ZDHHC4, Palmitoyltransferase ZDHHC4 in Homo sapiens

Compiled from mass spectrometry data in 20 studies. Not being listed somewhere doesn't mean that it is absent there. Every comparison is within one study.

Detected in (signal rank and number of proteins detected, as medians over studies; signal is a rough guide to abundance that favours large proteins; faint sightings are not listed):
* hESC-derived organoids: #4000 of 7200 (1 study)
* prostate cancer organoids: #4000 of 7100 (1 study)
* iPSC-derived neurons: #4800 of 8100 (3 studies, 4000 to 5300)
* HEK293T cells: #5400 of 8500 (2 studies, 4800 to 5900)
* iPSC-derived cardiomyocytes: #6300 of 11000 (1 study)
* PANC-1 cells: #5700 of 8500 (2 studies, 5600 to 5800)
* NCI-H660 cells: #6500 of 9500 (1 study)
* Merkel cell carcinoma xenograft tumor (Homo sapiens with Mus musculus): #7400 of 11000 (1 study)

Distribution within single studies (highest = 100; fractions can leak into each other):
* upper aerodigestive tract cancer cell lines 100, thyroid cancer cells 80, prostate cancer cell lines 66, stomach cancer cell lines 49, down to large intestine cancer cell lines 41
* HCC1419 cells 100, MCF7 cells 82, HCC1143 cells 80, T47D cells 66, down to CAL-51 cells 24

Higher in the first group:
* osteogenic induction for 14 days vs growth medium (day 0), control shRNA cells — human ASC/TERT1 adipose-derived mesenchymal stem cells carrying a control shRNA vector — 7.5x (n=3)
* Torin plus ATR inhibitor vs Torin alone — cultured human cells (FamC set) — 1.5x (n=4)
* day 7 of neuronal differentiation vs undifferentiated iPSCs — human KOLF2.1J iPSCs differentiated into neurons in culture — 2.2x (n=5)
* day 10 of neuronal differentiation vs undifferentiated iPSCs — human KOLF2.1J iPSCs differentiated into neurons in culture — 1.6x (n=5)
* day 21 of neuronal differentiation vs undifferentiated iPSCs — human KOLF2.1J iPSCs differentiated into neurons in culture — 1.8x (n=5)
* long-term estrogen deprivation vs parental regular medium — human MCF7 breast cancer cells — 1.8x (n=3)
* day 3 vs day 0 of neuronal induction, 2D culture — human ReNcell neural stem cells differentiated into neurons — 2.1x (n=2)
* day 8 vs day 0 of neuronal induction, 2D culture — human ReNcell neural stem cells differentiated into neurons — 3.2x (n=2)
* day 18 vs day 0 of neuronal induction, 2D culture — human ReNcell neural stem cells differentiated into neurons — 3x (n=2)
* day 18 vs day 0 of neuronal induction, 3D culture — human ReNcell neural stem cells differentiated into neurons — 1.8x (n=2)

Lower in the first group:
* 5 µM FRB44 vs untreated — patient-derived GNS166 glioma stem cells cultured as adherent neural stem cell cultures — 2.1x (n=4)
* 5 µM FRB56 vs untreated — patient-derived GNS166 glioma stem cells cultured as adherent neural stem cell cultures — 1.7x (n=4)
* 10 µM TBBPA vs DMSO (8 days) — in vitro differentiated human SGBS adipocytes — 1.5x (n=4)
* 10 µM TCBPA vs DMSO (8 days) — in vitro differentiated human SGBS adipocytes — 1.6x (n=4)